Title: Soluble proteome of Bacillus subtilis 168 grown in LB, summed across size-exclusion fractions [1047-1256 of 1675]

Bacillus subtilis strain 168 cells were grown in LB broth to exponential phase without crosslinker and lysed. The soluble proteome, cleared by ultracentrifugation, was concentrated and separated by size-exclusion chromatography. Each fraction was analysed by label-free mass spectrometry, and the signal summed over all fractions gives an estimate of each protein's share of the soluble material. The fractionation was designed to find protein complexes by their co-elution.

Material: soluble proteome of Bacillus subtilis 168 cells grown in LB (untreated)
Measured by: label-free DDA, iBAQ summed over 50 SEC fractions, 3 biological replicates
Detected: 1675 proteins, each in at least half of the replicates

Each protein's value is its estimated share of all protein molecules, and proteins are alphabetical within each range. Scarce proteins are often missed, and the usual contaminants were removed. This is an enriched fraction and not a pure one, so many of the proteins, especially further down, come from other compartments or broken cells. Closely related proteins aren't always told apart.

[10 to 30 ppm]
gene,name
acuB,Acetoin utilization protein AcuB
aimA,Glutamate/serine transporter AimA
araR,Arabinose metabolism transcriptional repressor
argD,Acetylornithine aminotransferase
brxB,Bacilliredoxin BrxB
ctsR,Transcriptional regulator CtsR
cutJ,Copper transport protein CutJ
cymR,HTH-type transcriptional regulator CymR
cysC,Probable adenylyl-sulfate kinase
cysL,HTH-type transcriptional regulator CysL
divIB,Cell division protein DivIB
exoA,Exodeoxyribonuclease
fadR,Fatty acid metabolism regulator protein
fruR,Uncharacterized HTH-type transcriptional regulator FruR
gamA,Glucosamine-6-phosphate deaminase 2
gamR,HTH-type transcriptional repressor GamR
gbsR,HTH-type transcriptional repressor GbsR
glpT,Glycerol-3-phosphate transporter
gntR,Gluconate operon transcriptional repressor
hisG,ATP phosphoribosyltransferase
hisI,Histidine biosynthesis bifunctional protein HisIE
hisZ,ATP phosphoribosyltransferase regulatory subunit
hmp,Flavohemoprotein
htrA,Serine protease Do-like HtrA
iolR,HTH-type transcriptional regulator IolR
iscS2,Putative cysteine desulfurase IscS 2
ispE,4-diphosphocytidyl-2-C-methyl-D-erythritol kinase
khpA,RNA-binding protein KhpA
leuD,3-isopropylmalate dehydratase small subunit
menE,2-succinylbenzoate--CoA ligase
minC,Septum site-determining protein MinC
mleN,Malate-2H(+)/Na(+)-lactate antiporter
mltG,Endolytic murein transglycosylase
mrnC,Mini-ribonuclease 3
mtnB,Methylthioribulose-1-phosphate dehydratase
nadD,Nicotinate-nucleotide adenylyltransferase
nagP,PTS system N-acetylglucosamine-specific EIICB component
nrgB,Nitrogen regulatory PII-like protein
ohrR,Organic hydroperoxide resistance transcriptional regulator
oppB,Oligopeptide transport system permease protein OppB
pabA,Aminodeoxychorismate/anthranilate synthase component 2
proI,Pyrroline-5-carboxylate reductase 2
purM,Phosphoribosylformylglycinamidine cyclo-ligase
racE,Glutamate racemase 1
rarA,Replication-associated recombination protein A
rasP,Regulator of sigma-W protease RasP
rbgA,Ribosome biogenesis GTPase A
recD2,ATP-dependent RecD2 DNA helicase
rluB,Ribosomal large subunit pseudouridine synthase B
rsbP,Phosphoserine phosphatase RsbP
sftA,DNA translocase SftA
sipS,Signal peptidase I S
sipT,Signal peptidase I T
spo0J,Stage 0 sporulation protein J
tdh,L-threonine 3-dehydrogenase
tenA,Aminopyrimidine aminohydrolase
thyA2,Thymidylate synthase 2
truA,tRNA pseudouridine synthase A
yacD,Putative peptidyl-prolyl cis-trans isomerase YacD
yacL,Uncharacterized PIN and TRAM-domain containing protein YacL
yclM,Aspartokinase 3
ydaB,Putative acyl--CoA ligase YdaB
ydeO,UPF0750 membrane protein YdeO
ydeS,Uncharacterized HTH-type transcriptional regulator YdeS
ydiP,Type II methyltransferase M2.BsuMI
yeaC,Uncharacterized protein YeaC
yerO,Uncharacterized HTH-type transcriptional regulator YerO
yhaP,Uncharacterized protein YhaP
yhdL,Probable anti-sigma-M factor YhdL
yhgD,Uncharacterized HTH-type transcriptional regulator YhgD
yjbC,Putative acetyltransferase YjbC
yjiC,NDP-glycosyltransferase YjiC
yjzI,Uncharacterized protein YjzI
yknY,Uncharacterized ABC transporter ATP-binding protein YknY
ylxR,Uncharacterized protein YlxR
yoaE,Probable oxidoreductase YoaE
yobK,Immunity protein YobK
yoyH,Uncharacterized protein YoyH
ytnP,Probable quorum-quenching lactonase YtnP
ytpB,Tetraprenyl-beta-curcumene synthase
ytqA,Uncharacterized protein YtqA
ytrF,ABC transporter permease YtrF
yubF,Uncharacterized membrane protein YubF
yuxH,Uncharacterized protein YuxH
yvbJ,Uncharacterized membrane protein YvbJ
yvgK,Uncharacterized protein YvgK
ywaC,GTP pyrophosphokinase YwaC
ywbI,Uncharacterized HTH-type transcriptional regulator YwbI
ywlE,Protein-arginine-phosphatase
znuA,High-affinity zinc uptake system protein ZnuA

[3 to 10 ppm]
gene,description,usual_location
aadK,Aminoglycoside 6-adenylyltransferase,cytoplasm
acpS,Holo-[acyl-carrier-protein] synthase,cytoplasm
araA,L-arabinose isomerase,
argR,Arginine repressor,cytoplasm
birA,Bifunctional ligase/repressor BirA,
bmr3,Multidrug resistance protein 3,cell membrane
bmrA,Multidrug resistance ABC transporter ATP-binding/permease protein BmrA,cell membrane
cah,Cephalosporin-C deacetylase,cytoplasm
cmk,Cytidylate kinase,cytoplasm
cotE,Spore coat protein E,spore coat
cspD,Cold shock protein CspD,cytoplasm
cwlO,Peptidoglycan DL-endopeptidase CwlO,secreted and cell wall
defA,Peptide deformylase 1,
dhbA,"2,3-dihydro-2,3-dihydroxybenzoate dehydrogenase",cytoplasm
dinB,Protein DinB,
dprA,DNA processing protein DprA,cytoplasm
dsdA,Probable D-serine dehydratase,
dynA,Dynamin-like protein A,cell membrane
fadA,3-ketoacyl-CoA thiolase,
fadN,Probable 3-hydroxyacyl-CoA dehydrogenase,
feuA,Iron-uptake system-binding protein,cell membrane and cytoplasm
fhuC,Iron(3+)-hydroxamate import ATP-binding protein FhuC,cell membrane
flgK,Flagellar hook-associated protein 1,secreted and bacterial flagellum
fliT,Flagellar protein FliT,cytoplasm and cytosol
gltB,Glutamate synthase [NADPH] small chain,
gmuA,PTS system oligo-beta-mannoside-specific EIIA component,cytoplasm
hemD,Uroporphyrinogen-III synthase,
hemW,Heme chaperone HemW,cytoplasm
hisB,Imidazoleglycerol-phosphate dehydratase,cytoplasm
hit,Protein hit,
hmoB,Heme-degrading monooxygenase HmoB,cytoplasm
holA,DNA polymerase III subunit delta,cytoplasm and nucleoid
holB,DNA polymerase III subunit delta',cytoplasm and nucleoid
khpB,RNA-binding protein KhpB,cytoplasm
ktrA,Ktr system potassium uptake protein A,cell membrane
leuC,3-isopropylmalate dehydratase large subunit,
lgt,Phosphatidylglycerol--prolipoprotein diacylglyceryl transferase,cell membrane
liaH,Protein LiaH,
licC,Lichenan permease IIC component,cell membrane
lytE,Probable peptidoglycan endopeptidase LytE,secreted and cell wall
mcpC,Methyl-accepting chemotaxis protein McpC,cell membrane and membrane raft
mdtR,HTH-type transcriptional repressor MdtR,cytoplasm
metI,Cystathionine gamma-synthase/O-acetylhomoserine (thiol)-lyase,cytoplasm
metP,Methionine import system permease protein MetP,cell membrane
mgfK,Gluconeogenesis factor,cytoplasm
moaD,Molybdopterin synthase sulfur carrier subunit,
motA,Motility protein A,cell membrane
mutL,DNA mismatch repair protein MutL,
noc,Nucleoid occlusion protein,cytoplasm and nucleoid
nupC,Nucleoside permease NupC,cell membrane
pabC,Aminodeoxychorismate lyase,
perR,Peroxide operon regulator,cytoplasm
pheA,Prephenate dehydratase,
phoP,Alkaline phosphatase synthesis transcriptional regulatory protein PhoP,cytoplasm
plsY,Glycerol-3-phosphate acyltransferase,cell membrane
pyrAB,Carbamoyl phosphate synthase pyrimidine-specific large chain,
qcrA,Menaquinol:cytochrome c reductase iron-sulfur subunit,
recN,DNA repair protein RecN,cytoplasm and nucleoid
remA,Extracellular matrix regulatory protein A,
rghR,HTH-type transcriptional repressor RghR,
ribC,Bifunctional riboflavin kinase/FMN adenylyltransferase,
rnc,Ribonuclease 3,cytoplasm
rnpA,Ribonuclease P protein component,
rocR,Transcriptional activator RocR,
serB,Phosphoserine phosphatase,
sigD,RNA polymerase sigma-D factor,
spo0F,Sporulation initiation phosphotransferase F,cytoplasm
spx,Global transcriptional regulator Spx,cytoplasm
swrD,Swarming motility protein SwrD,
tagH,Teichoic acids export ATP-binding protein TagH,cell membrane
trmR,tRNA 5-hydroxyuridine methyltransferase,
ugtP,Processive diacylglycerol beta-glucosyltransferase,cell membrane
ybbK,Uncharacterized protein YbbK,
ybfG,Uncharacterized protein YbfG,cell membrane
ycbJ,Uncharacterized protein YcbJ,
yclF,Uncharacterized transporter YclF,cell membrane
yclP,Petrobactin import ATP-binding protein YclP,cell membrane
ycnC,Uncharacterized HTH-type transcriptional regulator YcnC,
ycsD,Uncharacterized protein YcsD,
ydbS,UPF0699 transmembrane protein YdbS,cell membrane
ydgF,Uncharacterized transporter YdgF,cell membrane
ydjA,Type II restriction enzyme BsuMI component YdjA,
ydjN,Uncharacterized protein YdjN,
yfiT,Putative metal-dependent hydrolase YfiT,cytoplasm
yfjC,Uncharacterized protein YfjC,
yfmL,Probable ATP-dependent RNA helicase YfmL,
yhbD,Uncharacterized protein YhbD,
yhcH,Uncharacterized ABC transporter ATP-binding protein YhcH,
yheB,UPF0754 membrane protein YheB,cell membrane
yhjG,Uncharacterized aromatic compound monooxygenase YhjG,
yjcH,Uncharacterized protein YjcH,
yjhA,Uncharacterized lipoprotein YjhA,cell membrane
yknZ,Uncharacterized ABC transporter permease YknZ,cell membrane and membrane raft
yktB,UPF0637 protein YktB,
ykuP,Probable flavodoxin 2,
ylbH,Putative rRNA methyltransferase YlbH,
ylmD,Purine nucleoside phosphorylase YlmD,
ylxP,Uncharacterized protein YlxP,
yoaD,Putative 2-hydroxyacid dehydrogenase YoaD,
yobJ,Uncharacterized protein YobJ,cell membrane
yoeB,Uncharacterized protein YoeB,
yopQ,SPbeta prophage-derived uncharacterized protein YopQ,
yqfB,Membrane protein YqfB,cell membrane
yqhS,3-dehydroquinate dehydratase,
yqjN,Uncharacterized protein YqjN,
yrvJ,Putative N-acetylmuramoyl-L-alanine amidase YrvJ,secreted and cell wall
yteJ,Uncharacterized membrane protein YteJ,cell membrane
ytkA,Uncharacterized protein YtkA,
yuaD,Putative metal-sulfur cluster biosynthesis proteins YuaD,
yueB,ESX secretion system protein YueB,cell membrane
yulB,Uncharacterized HTH-type transcriptional regulator YulB,
yutK,Uncharacterized transporter YutK,cell membrane
yuxL,Uncharacterized peptidase YuxL,
yvdT,Uncharacterized HTH-type transcriptional regulator YvdT,
yvqK,Corrinoid adenosyltransferase,cytoplasm
yvrP,Putative efflux system protein YvrP,cell membrane
ywqF,UDP-glucose 6-dehydrogenase YwqF,cytoplasm
ywrC,Uncharacterized HTH-type transcriptional regulator YwrC,
yxiG,Uncharacterized protein YxiG,
znuC,High-affinity zinc uptake system ATP-binding protein ZnuC,cell membrane